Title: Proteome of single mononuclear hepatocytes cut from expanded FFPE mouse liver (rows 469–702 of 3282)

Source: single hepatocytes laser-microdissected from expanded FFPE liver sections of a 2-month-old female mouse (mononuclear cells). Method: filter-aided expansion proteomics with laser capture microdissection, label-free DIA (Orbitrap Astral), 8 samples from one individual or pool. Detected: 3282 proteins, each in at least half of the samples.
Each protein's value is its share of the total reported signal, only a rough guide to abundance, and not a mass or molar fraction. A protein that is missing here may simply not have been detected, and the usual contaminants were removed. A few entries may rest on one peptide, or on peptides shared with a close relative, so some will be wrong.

Major urinary protein 3 (Mup3): 0.042%; Actin-related protein 2/3 complex subunit 3 (Arpc3): 0.042%; 3 beta-hydroxysteroid dehydrogenase type 7 (Hsd3b7): 0.042%; Dihydrolipoyl dehydrogenase, mitochondrial (Dld): 0.042%; Cytochrome P450 2C44 (Cyp2c23): 0.042%; Kynurenine/alpha-aminoadipate aminotransferase, mitochondrial (Aadat): 0.042%; T-complex protein 1 subunit gamma (Cct3): 0.042%; Propionyl-CoA carboxylase beta chain, mitochondrial (Pccb): 0.042%, seen in 7 of 8; Interferon-inducible GTPase 1 (Iigp1): 0.042%; Probable ATP-dependent RNA helicase DDX5 (Ddx5): 0.042%; KIF-binding protein (Kifbp): 0.041%, seen in 7 of 8; Cytochrome P450 2D11 (Cyp2d11): 0.041%; 3-hydroxyisobutyrate dehydrogenase, mitochondrial (Hibadh): 0.041%; Mitochondrial carrier homolog 2 (Mtch2): 0.041%; Alpha-actinin-4 (Actn4): 0.041%; T-complex protein 1 subunit beta (Cct2): 0.041%; Transmembrane emp24 domain-containing protein 10 (Tmed10): 0.041%; Ubiquitin-like modifier-activating enzyme 1 (Uba1): 0.041%; Threonine--tRNA ligase 1, cytoplasmic (Tars1): 0.041%; NADH dehydrogenase [ubiquinone] 1 alpha subcomplex subunit 10, mitochondrial (Ndufa10): 0.041%; Aldehyde dehydrogenase family 3 member A2 (Aldh3a2): 0.041%, seen in 7 of 8; Sulfotransferase 1A1 (Sult1a1): 0.04%.
Alanine--tRNA ligase, cytoplasmic (Aars1): 0.04%; NADH dehydrogenase [ubiquinone] 1 alpha subcomplex subunit 13 (Ndufa13): 0.04%; NADH dehydrogenase [ubiquinone] flavoprotein 1, mitochondrial (Ndufv1): 0.04%; Gamma-butyrobetaine dioxygenase (Bbox1): 0.04%; Heterogeneous nuclear ribonucleoprotein A/B (Hnrnpab): 0.04%; Acyl-coenzyme A thioesterase 2, mitochondrial (Acot2): 0.04%; Non-selective voltage-gated ion channel VDAC2 (Vdac2): 0.04%; Pyridoxine-5'-phosphate oxidase (Pnpo): 0.039%; Heterogeneous nuclear ribonucleoprotein M (Hnrnpm): 0.039%; 3-hydroxyisobutyryl-CoA hydrolase, mitochondrial (Hibch): 0.039%; Vigilin (Hdlbp): 0.039%; Peptidyl-prolyl cis-trans isomerase FKBP2 (Fkbp2): 0.039%; Dolichyl-diphosphooligosaccharide--protein glycosyltransferase subunit 2 (Rpn2): 0.039%; UDP-glucuronosyltransferase 1A6 (Ugt1a6): 0.039%; Very-long-chain 3-oxoacyl-CoA reductase (Hsd17b12): 0.039%; Superoxide dismutase [Mn], mitochondrial (Sod2): 0.039%; Cytochrome P450 4V2 (Cyp4v2): 0.039%; 2-hydroxyacyl-CoA lyase 1 (Hacl1): 0.039%; MICOS complex subunit Mic60 (Immt): 0.039%; Glutamate--cysteine ligase regulatory subunit (Gclm): 0.038%; Probable imidazolonepropionase (Amdhd1): 0.038%; Proteasome subunit alpha type-7 (Psma7): 0.038%.
Phenazine biosynthesis-like domain-containing protein 2 (Pbld2): 0.038%; Glucokinase regulatory protein (Gckr): 0.038%; 14-3-3 protein beta/alpha (Ywhab): 0.038%; Short-chain dehydrogenase/reductase family 9C member 7 (Sdr9c7): 0.038%; Isoamyl acetate-hydrolyzing esterase 1 homolog (Iah1): 0.037%; Bile acid-CoA:amino acid N-acyltransferase (Baat): 0.037%; Cytochrome b5 type B (Cyb5b): 0.037%, seen in 7 of 8; Proteasome subunit beta type-3 (Psmb3): 0.037%; Aspartate--tRNA ligase, cytoplasmic (Dars1): 0.037%; Probable D-lactate dehydrogenase, mitochondrial (Ldhd): 0.037%; Cystathionine beta-synthase (Cbs): 0.037%; Polypyrimidine tract-binding protein 1 (Ptbp1): 0.037%; Protein transport protein Sec61 subunit alpha isoform 1 (Sec61a1): 0.037%; Collagen alpha-1(III) chain (Col3a1): 0.037%; Protein transport protein Sec23A (Sec23a): 0.037%; Stress-induced-phosphoprotein 1 (Stip1): 0.037%; Small ribosomal subunit protein uS19 (Rps15): 0.036%; Ferritin light chain 1 (Ftl1): 0.036%, seen in 7 of 8; Large ribosomal subunit protein eL30 (Rpl30): 0.036%; 3-mercaptopyruvate sulfurtransferase (Mpst): 0.036%; ATP-citrate synthase (Acly): 0.036%; Pyruvate dehydrogenase E1 component subunit alpha, somatic form, mitochondrial (Pdha1): 0.036%.
Ester hydrolase C11orf54 homolog (Q91V76): 0.036%, seen in 7 of 8; Aldehyde dehydrogenase, cytosolic 1 (Aldh1a7): 0.036%; NADH dehydrogenase [ubiquinone] iron-sulfur protein 2, mitochondrial (Ndufs2): 0.036%; Kynurenine--oxoglutarate transaminase 3 (Kyat3): 0.036%; Proteasome subunit alpha type-3 (Psma3): 0.036%; Protein ELYS (Ahctf1): 0.036%, seen in 7 of 8; Asialoglycoprotein receptor 1 (Asgr1): 0.036%; STE20-like serine/threonine-protein kinase (Slk): 0.036%; Glycerate kinase (Glyctk): 0.036%, seen in 7 of 8; Malectin (Mlec): 0.036%; Cytochrome P450 3A13 (Cyp3a13): 0.036%; Heterogeneous nuclear ribonucleoprotein D0 (Hnrnpd): 0.035%; Eukaryotic translation initiation factor 3 subunit A (Eif3a): 0.035%; Large ribosomal subunit protein eL20 (Rpl18a): 0.035%; ATP synthase F(0) complex subunit e, mitochondrial (Atp5me): 0.035%; Methylglutaconyl-CoA hydratase, mitochondrial (Auh): 0.035%; 2-oxoglutarate dehydrogenase complex component E1 (Ogdh): 0.035%; Serine/arginine-rich splicing factor 3 (Srsf3): 0.035%; Isocitrate dehydrogenase [NAD] subunit alpha, mitochondrial (Idh3a): 0.035%; Lamin-B2 (Lmnb2): 0.035%; Ethanolamine-phosphate cytidylyltransferase (Pcyt2): 0.035%, seen in 7 of 8; UMP-CMP kinase (Cmpk1): 0.035%.
Tetratricopeptide repeat protein 36 (Ttc36): 0.035%; Pterin-4-alpha-carbinolamine dehydratase (Pcbd1): 0.035%; Cytochrome c oxidase subunit 7B, mitochondrial (Cox7b): 0.035%; Fatty acid-binding protein 5 (Fabp5): 0.034%; Small nuclear ribonucleoprotein Sm D3 (Snrpd3): 0.034%; Cytochrome c oxidase assembly protein COX16 homolog, mitochondrial (Cox16): 0.034%, seen in 7 of 8; Proteasome activator complex subunit 1 (Psme1): 0.034%; Serine protease inhibitor A3K (Serpina3k): 0.034%; Dihydropyrimidine dehydrogenase [NADP(+)] (Dpyd): 0.034%; Alpha-methylacyl-CoA racemase (Amacr): 0.034%; Sulfotransferase 1 family member D1 (Sult1d1): 0.034%; Glutathione S-transferase A4 (Gsta4): 0.034%; N-acetyltransferase 8F1 (Nat8f1): 0.034%; Small ribosomal subunit protein eS12 (Rps12): 0.034%; Estradiol 17-beta-dehydrogenase 11 (Hsd17b11): 0.034%; Glucose-6-phosphate isomerase (Gpi): 0.033%; Alsin (Als2): 0.033%, seen in 7 of 8; Indoleamine 2,3-dioxygenase 2 (Ido2): 0.033%; Heterogeneous nuclear ribonucleoprotein F (Hnrnpf): 0.033%, seen in 7 of 8; Sodium/potassium-transporting ATPase subunit alpha-1 (Atp1a1): 0.033%; Collagen alpha-1(I) chain (Col1a1): 0.033%; Clustered mitochondria protein homolog (Cluh): 0.033%.
Flavin reductase (NADPH) (Blvrb): 0.033%; SEC14-like protein 4 (Sec14l4): 0.033%; ATP-dependent RNA helicase DDX3X (Ddx3x): 0.033%; Splicing factor, proline- and glutamine-rich (Sfpq): 0.033%; Actin-related protein 2/3 complex subunit 4 (Arpc4): 0.033%; Aspartyl aminopeptidase (Dnpep): 0.033%; Non-selective voltage-gated ion channel VDAC3 (Vdac3): 0.033%; NADH dehydrogenase [ubiquinone] flavoprotein 2, mitochondrial (Ndufv2): 0.033%, seen in 7 of 8; Methylcrotonoyl-CoA carboxylase beta chain, mitochondrial (Mccc2): 0.033%; T-complex protein 1 subunit theta (Cct8): 0.033%; Dehydrogenase/reductase SDR family member 1 (Dhrs1): 0.032%; Spectrin alpha chain, non-erythrocytic 1 (Sptan1): 0.032%; Large ribosomal subunit protein eL36 (Rpl36): 0.032%; T-complex protein 1 subunit epsilon (Cct5): 0.032%; Glutathione S-transferase Mu 6 (Gstm6): 0.032%; Mitochondrial carnitine/acylcarnitine carrier protein (Slc25a20): 0.032%; Hsc70-interacting protein (St13): 0.032%; Lon protease homolog, mitochondrial (Lonp1): 0.032%; Coatomer subunit beta' (Copb2): 0.032%; Persulfide dioxygenase ETHE1, mitochondrial (Ethe1): 0.032%; Dipeptidyl peptidase 4 (Dpp4): 0.032%; Leukotriene-B4 omega-hydroxylase 3 (Cyp4f14): 0.032%.
Large ribosomal subunit protein uL16 (Rpl10): 0.031%; Core histone macro-H2A.1 (Macroh2a1): 0.031%; Cytochrome P450 2A4 (Cyp2a4): 0.031%; 26S proteasome non-ATPase regulatory subunit 13 (Psmd13): 0.031%; Peroxisomal carnitine O-octanoyltransferase (Crot): 0.031%, seen in 7 of 8; Ras-related protein Rab-1A (Rab1a): 0.031%; Sarcoplasmic/endoplasmic reticulum calcium ATPase 2 (Atp2a2): 0.031%; Hypoxia up-regulated protein 1 (Hyou1): 0.031%; Hemoglobin subunit beta-1 (Hbb-b1): 0.031%; Xylulose kinase (Xylb): 0.031%; Bifunctional 3'-phosphoadenosine 5'-phosphosulfate synthase 2 (Papss2): 0.031%; Aromatic-L-amino-acid decarboxylase (Ddc): 0.031%; Methylmalonyl-CoA mutase, mitochondrial (Mmut): 0.031%; Ras-related protein Rap-1A (Rap1a): 0.031%; Proline dehydrogenase 1, mitochondrial (Prodh): 0.031%, seen in 7 of 8; Guanine nucleotide-binding protein G(I)/G(S)/G(T) subunit beta-2 (Gnb2): 0.03%; Vesicular integral-membrane protein VIP36 (Lman2): 0.03%; Vacuolar protein sorting-associated protein 26A (Vps26a): 0.03%; 6-phosphogluconolactonase (Pgls): 0.03%; Estradiol 17-beta-dehydrogenase 2 (Hsd17b2): 0.03%; Cadherin-1 (Cdh1): 0.03%, seen in 7 of 8; Carnitine O-palmitoyltransferase 1, liver isoform (Cpt1a): 0.03%.
Mitochondrial dicarboxylate carrier (Slc25a10): 0.03%; Cytochrome P450 7B1 (Cyp7b1): 0.03%, seen in 7 of 8; TraB domain-containing protein (Trabd): 0.03%, seen in 6 of 8; Short/branched chain specific acyl-CoA dehydrogenase, mitochondrial (Acadsb): 0.03%; Na(+)/H(+) exchange regulatory cofactor NHE-RF1 (Nherf1): 0.03%; Large ribosomal subunit protein eL42 (Rpl36a): 0.03%; Cytosolic non-specific dipeptidase (Cndp2): 0.03%; Annexin A5 (Anxa5): 0.03%; Large ribosomal subunit protein uL18 (Rpl5): 0.03%; Ribosyldihydronicotinamide dehydrogenase [quinone] (Nqo2): 0.03%; Mitochondrial 2-oxoglutarate/malate carrier protein (Slc25a11): 0.03%; Ras-related protein Rab-5B (Rab5b): 0.03%; Fibronectin (Fn1): 0.029%; von Willebrand factor A domain-containing protein 8 (Vwa8): 0.029%; Methylcrotonoyl-CoA carboxylase subunit alpha, mitochondrial (Mccc1): 0.029%; 2-Hydroxyacid oxidase 1 (Hao1): 0.029%; T-complex protein 1 subunit eta (Cct7): 0.029%; Hydroxyproline dehydrogenase (Prodh2): 0.029%; Filamin-B (Flnb): 0.029%; F-actin-capping protein subunit alpha-2 (Capza2): 0.029%; Actin-related protein 2 (Actr2): 0.029%; GDP-L-fucose synthase (Gfus): 0.029%.
5-oxoprolinase (Oplah): 0.029%; Protein archease (Zbtb8os): 0.029%, seen in 7 of 8; Cytochrome P450 2J5 (Cyp2j5): 0.029%; Solute carrier organic anion transporter family member 1B2 (Slco1b2): 0.029%; Hydroxysteroid dehydrogenase-like protein 2 (Hsdl2): 0.028%; ATP synthase F(0) complex subunit 8 (Mtatp8): 0.028%; Glutathione S-transferase Mu 2 (Gstm2): 0.028%, seen in 7 of 8; NADH dehydrogenase [ubiquinone] 1 beta subcomplex subunit 8, mitochondrial (Ndufb8): 0.028%; Nucleoside diphosphate kinase A (Nme1): 0.028%; Nicotinate-nucleotide pyrophosphorylase [carboxylating] (Qprt): 0.028%; Pregnancy zone protein (Pzp): 0.028%; Glutathione reductase, mitochondrial (Gsr): 0.028%; Fructose-bisphosphate aldolase A (Aldoa): 0.028%; Alpha-1-antitrypsin 1-1 (Serpina1a/Serpina1c): 0.028%, seen in 7 of 8; Mitochondrial pyruvate carrier 2 (Mpc2): 0.028%; Heterogeneous nuclear ribonucleoprotein H2 (Hnrnph2): 0.028%; Succinate-semialdehyde dehydrogenase, mitochondrial (Aldh5a1): 0.028%; V-type proton ATPase subunit d 1 (Atp6v0d1): 0.028%; NAD kinase 2, mitochondrial (Nadk2): 0.028%; T-complex protein 1 subunit alpha (Tcp1): 0.028%; Myosin-9 (Myh9): 0.028%; Large ribosomal subunit protein eL32 (Rpl32): 0.028%.
Transcriptional activator protein Pur-alpha (Pura): 0.028%; Acetyl-CoA carboxylase 1 (Acaca): 0.027%; Poly(rC)-binding protein 2 (Pcbp2): 0.027%; UV excision repair protein RAD23 homolog B (Rad23b): 0.027%; DNA damage-binding protein 1 (Ddb1): 0.027%; Thioredoxin-like protein 1 (Txnl1): 0.027%; Acyl-coenzyme A thioesterase 13 (Acot13): 0.027%, seen in 7 of 8; Ubiquinone biosynthesis protein COQ9, mitochondrial (Coq9): 0.027%; Atypical kinase COQ8A, mitochondrial (Coq8a): 0.027%; Histone H1.0 (H1-0): 0.027%; Derlin-1 (Derl1): 0.027%; Isochorismatase domain-containing protein 1 (Isoc1): 0.027%; Solute carrier family 22 member 27 (Slc22a27): 0.027%; Bifunctional phosphoribosylaminoimidazole carboxylase/phosphoribosylaminoimidazole succinocarboxamide synthetase (Paics): 0.027%; Parathymosin (Ptms): 0.027%; L-xylulose reductase (Dcxr): 0.027%; FGGY carbohydrate kinase domain-containing protein (Fggy): 0.027%; Zinc phosphodiesterase ELAC protein 2 (Elac2): 0.027%, seen in 7 of 8; Copper chaperone for superoxide dismutase (Ccs): 0.027%; Ras-related protein Rab-7a (Rab7a): 0.027%; Obg-like ATPase 1 (Ola1): 0.026%; Y-box-binding protein 1 (Ybx1): 0.026%.
Neutral alpha-glucosidase AB (Ganab): 0.026%; T-complex protein 1 subunit delta (Cct4): 0.026%; Leucine-rich PPR motif-containing protein, mitochondrial (Lrpprc): 0.026%; Eukaryotic translation initiation factor 4 gamma 1 (Eif4g1): 0.026%; Protein-glutamine gamma-glutamyltransferase 2 (Tgm2): 0.026%; Eukaryotic translation initiation factor 3 subunit E (Eif3e): 0.026%; Aldehyde dehydrogenase family 16 member A1 (Aldh16a1): 0.026%, seen in 7 of 8; Regulator of microtubule dynamics protein 1 (Rmdn1): 0.026%, seen in 7 of 8; AP-2 complex subunit sigma (Ap2s1): 0.026%; Heat shock 70 kDa protein 1B (Hspa1b/Hspa1a): 0.026%; Heterogeneous nuclear ribonucleoprotein A1 (Hnrnpa1): 0.026%; 4-hydroxy-2-oxoglutarate aldolase, mitochondrial (Hoga1): 0.026%; Zinc finger RNA-binding protein (Zfr): 0.026%, seen in 7 of 8; Acyl-coenzyme A synthetase ACSM5, mitochondrial (Acsm5): 0.026%.